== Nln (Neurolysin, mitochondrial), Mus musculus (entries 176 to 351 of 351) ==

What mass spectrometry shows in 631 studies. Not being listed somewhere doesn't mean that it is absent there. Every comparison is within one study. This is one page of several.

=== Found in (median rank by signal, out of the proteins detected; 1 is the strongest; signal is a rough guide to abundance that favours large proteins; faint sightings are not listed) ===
  cerebellum | rank 2100 of 5700 (8 studies, middle half 1900 to 2400)
  liver-recruited macrophages | rank 1900 of 4600 (1 study)
  activated splenocytes | rank 2000 of 5000 (1 study)
  adipose tissue | rank 2200 of 6500 (1 study)
  sciatic nerve | rank 2200 of 6400 (5 studies, 1600 to 2700)
  jejunum | rank 2100 of 5400 (3 studies, 1100 to 2500)
  EpH4 cells | rank 1200 of 1800 (1 study)
  MutuDC cells | rank 2300 of 6400 (1 study)
  osteoclasts | rank 1700 of 3400 (1 study)
  proximal colon | rank 2200 of 5900 (1 study)
  left atrium | rank 2100 of 5300 (2 studies, 2100 to 2200)
  activated T cells | rank 1400 of 2300 (1 study)
  lung | rank 2300 of 6000 (16 studies, middle half 1900 to 3000)
  heart | rank 2000 of 4400 (25 studies, middle half 1600 to 2400)
  ileum | rank 1800 of 3800 (2 studies, 1100 to 2600)
  immortalized bone marrow-derived macrophages | rank 2100 of 4800 (4 studies, 1200 to 2200)
  muscle-tendon junction | rank 1700 of 3400 (1 study)
  glomeruli | rank 3000 of 9700 (1 study)
  skeletal muscle | rank 1900 of 3700 (6 studies, 900 to 3400)
  pancreatic cancer cells | rank 2600 of 7100 (1 study)
  cardiac outflow tract | rank 2400 of 6200 (1 study)
  lung neutrophils | rank 1900 of 4000 (2 studies, 1900 to 2000)
  cytotoxic T cells | rank 2500 of 6600 (5 studies, 1800 to 2700)
  colon | rank 2000 of 4400 (8 studies, middle half 1500 to 2500)
  fetal liver HSPCs | rank 1900 of 3800 (1 study)
  right atrium | rank 2300 of 5500 (2 studies, 2200 to 2400)
  left ventricle | rank 2200 of 4900 (4 studies, 1900 to 2600)
  preMegE bone marrow progenitors | rank 2000 of 4200 (1 study)
  right ventricle | rank 2200 of 4900 (3 studies, 1900 to 2300)
  stomach | rank 2800 of 7700 (3 studies, 1600 to 2900)
  CT26 cells | rank 1500 of 2100 (1 study)
  small intestine epithelium | rank 2100 of 4200 (2 studies, 1900 to 2200)
  forebrain excitatory neurons | rank 2200 of 4700 (1 study)
  head | rank 2400 of 5800 (1 study)
  pre-B cells | rank 1800 of 3000 (2 studies, 1700 to 1800)
  pancreatic cancer organoids | rank 2300 of 5100 (1 study)
  glomerulus | rank 2300 of 5100 (2 studies, 2000 to 2600)
  MIN6 cells | rank 3000 of 8300 (1 study)
  forepaw | rank 1900 of 3500 (1 study)
  Th2 cells | rank 2800 of 7200 (2 studies, 2700 to 2900)
  RAW264.7 cells | rank 2400 of 5300 (3 studies, 1200 to 2700)
  bone marrow neutrophils | rank 2100 of 4000 (3 studies, 1700 to 2400)
  spleen B cells | rank 2600 of 5900 (2 studies, 2400 to 2800)
  paw skin | rank 2800 of 6900 (2 studies, 2400 to 3100)
  alveolar type 2 cells | rank 2100 of 3700 (1 study)
  back skin | rank 2000 of 3600 (1 study)
  neocortex | rank 2400 of 5100 (1 study)
  saliva | rank 1800 of 2700 (1 study)
  hematopoietic progenitor cells | rank 2700 of 6600 (1 study)
  Hoxb8 progenitor cells | rank 2400 of 4800 (1 study)
  embryonic cerebral cortex | rank 2700 of 6200 (2 studies, 2400 to 3100)
  calvarial osteoblasts | rank 2400 of 4800 (1 study)
  mast cells | rank 2800 of 6600 (1 study)
  intestine | rank 2700 of 6000 (4 studies, 650 to 5200)
  primary hepatocytes | rank 2500 of 4900 (2 studies, 1700 to 3300)
  natural killer cells | rank 2400 of 4600 (2 studies, 2200 to 2700)
  peritoneal exudate cells | rank 2500 of 4700 (1 study)
  bone marrow pro/pre-B cells | rank 2400 of 4200 (1 study)
  granulosa cells | rank 2100 of 3200 (1 study)
  CD8+ T cells | rank 3000 of 6800 (10 studies, middle half 2200 to 3600)
  peritoneal mast cells | rank 2500 of 4700 (1 study)
  RAW264.7 cells (Mus musculus with Streptococcus suis) | rank 2000 of 2800 (1 study)
  lymph node T cells | rank 3100 of 7000 (1 study)
  microglia | rank 2800 of 5600 (8 studies, middle half 2100 to 3300)
  brain endothelial cells | rank 2800 of 5500 (3 studies, 2700 to 3300)
  T-cell blasts | rank 2500 of 4100 (1 study)
  cecum | rank 2500 of 4200 (1 study)
  spinal cord | rank 2300 of 3400 (4 studies, 1400 to 2600)
  pancreatic islets | rank 3300 of 7200 (4 studies, 2800 to 3800)
  lung tumor | rank 2800 of 5000 (2 studies, 2100 to 3500)
  AML cells | rank 3000 of 5600 (1 study)
  T cells | rank 3300 of 6800 (2 studies, 3100 to 3500)
  lineage-negative bone marrow cells | rank 2600 of 4000 (1 study)
  dentate gyrus granule cell layer | rank 2500 of 3700 (1 study)
  inhibitory forebrain neurons | rank 2500 of 3800 (1 study)
  Hoxb8-derived neutrophils | rank 2600 of 3900 (1 study)
  γδT17 cells | rank 3300 of 6100 (1 study)
  cancer-associated fibroblasts | rank 3100 of 5500 (1 study)
  CD4+ T cells | rank 3400 of 6600 (6 studies, 2900 to 4000)
  circle of Willis | rank 2700 of 4000 (1 study)
  dorsal root ganglion | rank 4100 of 8800 (2 studies, 3900 to 4200)
  nucleus pulposus | rank 2900 of 4300 (1 study)
  BMA3.1A7 cells | rank 3300 of 5500 (1 study)
  mammary xenograft tumor (Homo sapiens with Mus musculus) | rank 4100 of 8300 (1 study)
  thoracic aorta | rank 4000 of 7900 (1 study)
  forearm bone | rank 3700 of 6400 (1 study)
  pelvis | rank 3800 of 6100 (1 study)
  kidney glomerulus | rank 4600 of 8800 (1 study)
  thymus | rank 4400 of 7900 (2 studies, 4100 to 4700)
  retina | rank 4100 of 6700 (4 studies, 2800 to 4700)
  femur | rank 4000 of 6200 (1 study)
  neural retina | rank 4100 of 6200 (2 studies, 3700 to 4500)

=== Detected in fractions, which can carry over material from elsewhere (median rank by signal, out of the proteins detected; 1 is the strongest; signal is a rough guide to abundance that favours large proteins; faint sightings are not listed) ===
  brown adipose tissue, mitochondria | rank 380 of 4300 (1 study)
  brain endothelial cells, extracellular vesicles | rank 420 of 4900 (1 study)
  mesothelial cells, membranes | rank 470 of 6000 (1 study)
  small intestinal epithelial cells, membranes | rank 610 of 6400 (1 study)
  cortical neuron neurites, neurites | rank 520 of 4500 (1 study)
  C2C12 cells, cytoplasm | rank 730 of 6900 (1 study)
  cerebral cortex, synaptoneurosomes | rank 880 of 8600 (1 study)
  cortical neuron soma, soma | rank 760 of 5800 (1 study)
  heart, mitochondria | rank 510 of 2400 (2 studies, 130 to 900)
  frontal cortex, synaptosomes | rank 600 of 3100 (1 study)
  embryonic fibroblasts, membranes | rank 660 of 3700 (1 study)
  SCLC cells, extracellular vesicles | rank 550 of 2300 (1 study)
  hepatic stellate cells, membranes | rank 780 of 3900 (1 study)
  primary myoblasts, cytoplasm | rank 790 of 3800 (1 study)
  cortical cultures, culture medium (Mus musculus with Human alphaherpesvirus 1) | rank 650 of 2600 (1 study)
  mesothelial cells, cytosol | rank 840 of 4200 (1 study)
  gonadal white adipocytes, culture medium | rank 1100 of 6900 (1 study)
  cortical cultures, culture medium | rank 680 of 2500 (1 study)
  pancreatic cancer cells, culture medium | rank 800 of 2800 (1 study)
  bone marrow, membranes | rank 1400 of 8500 (1 study)
  heart left ventricle, soluble fraction | rank 1200 of 5500 (1 study)
  liver, cytoplasm | rank 1400 of 6600 (1 study)
  stem cells, chromatin | rank 1200 of 4600 (1 study)
  gastrocnemius muscle, soluble fraction | rank 1200 of 4300 (1 study)
  small intestinal epithelial cells, cytosol | rank 1400 of 4900 (1 study)
  striatum, synaptosomes | rank 1800 of 7800 (1 study)
  cerebral cortex, synaptosomes | rank 1800 of 6400 (2 studies, 1300 to 2300)
  bone marrow, cytoplasm | rank 2200 of 8000 (1 study)

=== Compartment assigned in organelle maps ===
  mitochondrion | cortical neurons, primary neurons, E14TG2a cells

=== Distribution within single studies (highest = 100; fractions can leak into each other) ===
  lung 100, kidney 85, spleen 34, thymus 16
  BV-2 cells 100, cultured microglia 58, microglia 11
  gonadal adipose tissue 100, subcutaneous white adipose tissue 80, heart 76, kidney 74, down to lung 26
  sciatic nerve 100, dorsal spinal cord 65, paw skin 62, dorsal root ganglion 40
  fractions of neural stem cells: cytosol 100, whole 73, nucleus 38
  olfactory bulb 100, frontal cortex 79, septum 75, striatum 71, down to cerebellum 42
  fractions of 4T1 cells: motile vesicles 100, blebbisomes 26, 2800 g pellet 16, large extracellular vesicles 7, down to small extracellular vesicles 2

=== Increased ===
  primary B cells from mouse lymph nodes; activated vs naive: 2.4x (n=3)
  B cells purified from lymph nodes of adult C57BL/6 mice; anti-IgM (40 h) vs naive: 1.7x (n=3)
  B cells purified from lymph nodes of adult C57BL/6 mice; anti-IgM + anti-CD40 (40 h) vs naive: 1.7x (n=3)
  B cells purified from lymph nodes of adult C57BL/6 mice; anti-IgM + anti-CD40 + IL-4 (40 h) vs naive: 1.8x (n=3)
  B cells purified from lymph nodes of adult C57BL/6 mice; anti-IgM + IL-4 (40 h) vs naive: 1.8x (n=3)
  brown adipose tissue of mice; 12 weeks high-fat diet vs chow diet, in wild type: 1.4x (n=4)
  primary CD4+ T cells from mice transduced with an empty vector; CD3/CD28 activation for 48 h vs non-stimulated, empty vector: 1.7x (n=4)
  CD8 T cells from spleen of mice; Ant2 knockout vs wild type: quantified only in Ant2 knockout (n=5)
  mouse embryonic fibroblasts and early iPSC colonies during reprogramming with Yamanaka factors; day 3 vs day 0 of reprogramming, CYLD-deficient: 1.6x (n=3)
  gastrocnemius muscle of adult male mice; COX10 knockout vs wild type: 2.2x (n=3)
  ultrapure mitochondria isolated from hearts of 17-week-old mice; Ssbp1 knockout vs control: 1.6x (n=5)
  heart tissue of mice; heterozygous Chchd10 mutant knock-in vs wild type: 1.9x (n=4)
  Percoll-purified mitochondria from hearts of mice; Polrmt knockout vs control: 3.9x (n=9)
  Percoll-purified mitochondria from hearts of mice; Tfam knockout vs control: quantified only in Tfam KO (n=2)
  Percoll-purified mitochondria from hearts of mice; Lrpprc knockout vs control at 7 weeks of age: 2x (n=4)
  mouse HL-1 cardiomyocyte cells; hypoxia (10% O2) 48 h vs normoxia: 4.2x (n=3)
  mitochondria isolated from liver of adult C3H/HeJ mice; DEN-induced tumor vs saline-treated liver: 1.6x (n=8)
  liver of mice; liver-specific Lonp1 knockout vs wild type: 2.4x (n=3)
  cytoplasmic fraction of livers from 3-month-old C57BL/6 mice; hepatocyte-specific Atg7 knockout vs control: 1.7x
  mouse NIH-3T3 fibroblasts; valinomycin vs vehicle: quantified only in Valinomycin (n=3)
  oocytes isolated from mouse ovaries; postnatal day 5 vs day 2: 1.6x (n=6)
  pancreatic islets of female mice; beta-cell Vps41 knockout vs floxed control: 1.9x (n=3)
  primary hepatocytes isolated from liver of adult male C57BL/6NTac mice and 2D-cultured vs liver of adult male C57BL/6NTac mice; 24 h 2D culture of primary hepatocytes vs whole liver: 1.8x (n=8)
  subcutaneous white adipose tissue of adult male C57BL/6 mice; high-fat diet vs control diet: 1.8x (n=6)
  visceral white adipose tissue of adult male C57BL/6 mice; high-fat diet vs control diet: 1.7x (n=6)
  visceral white adipose tissue of adult male C57BL/6 mice; high-fat diet in low responders vs control diet: 1.5x (n=6)

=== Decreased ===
  blastocysts from C57BL/6J female x PWK/PhJ male mice, cultured in vitro from 8-cell embryos vs full-grown oocytes of C57BL/6J female mice; blastocyst vs full-grown oocyte: 2.6x (n=2)
  brain of C57BL/6J mice; 4 weeks vs 1 week of age: 1.9x (n=9)
  conditioned Opti-MEM medium (secretome) of doxycycline-induced Cas9 mouse embryonic fibroblasts; Dmxl1 and Dmxl2 double knockout vs control sgRNA: 1.8x (n=5)
  epididymal visceral white adipose tissue of mice; 4 weeks high-fat diet then 4 weeks chow vs 8 weeks regular chow: 1.9x (n=5)
  NP-40 soluble fraction of left ventricles of 14-17 week old mice; Rbm20 R636Q knock-in vs wild type: 1.3x (n=6)
  immortalized bone-marrow-derived macrophages from mice; Pam3CSK4 priming then transfected Kdo2-lipid A vs untreated: 1.5x (n=3)
  immortalized bone-marrow-derived macrophages from mice; Pam3CSK4 priming then transfected lipid IVa vs untreated: 1.7x (n=3)
  cultured primary mouse mast cells; IgE and IL-4 vs untreated: 1.6x (n=4)
  mouse RAW264.7 macrophage cell line; IFN-γ and LPS (24 h) vs untreated: 2.1x (n=3, technical repeats)

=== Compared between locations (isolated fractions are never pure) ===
  extracellular vesicles from mouse 4T1 breast cancer cells; MoVes vs small EVs: 54x higher (n=3)
  extracellular vesicles from mouse 4T1 breast cancer cells; MoVes vs large EVs: 13x higher (n=3)
  Mus musculus; brain capillary fraction vs whole brain lysate: 2.2x lower (n=4)
  Mus musculus; isolated brain endothelial cells vs full brain tissue: 1.9x lower (n=4)
  Mus musculus; cerebellum vs frontal cortex: 1.9x lower (n=8)
  Mus musculus; cTECs vs mTECs: 1.3x lower (n=3)
  Mus musculus; dorsal spinal cord vs dorsal root ganglia: 1.6x higher (n=6)
  Mus musculus nuclear extract; kidney vs liver, ZT7: 2.5x higher (n=3)
  hepatocytes sorted by CD73 and E-cadherin from mouse liver; lobule layer 8 vs lobule layer 1: 1.5x lower (n=5)
  Mus musculus nuclear extract; lung vs liver, ZT7: 3.2x higher (n=3)
  mouse neural stem cells; nucleus vs whole cell input: 1.9x lower (n=4)
  mouse neural stem cells; nucleus vs cytosol: 2.7x lower (n=4)
  Mus musculus; thymus vs spleen: 2.4x lower (n=3)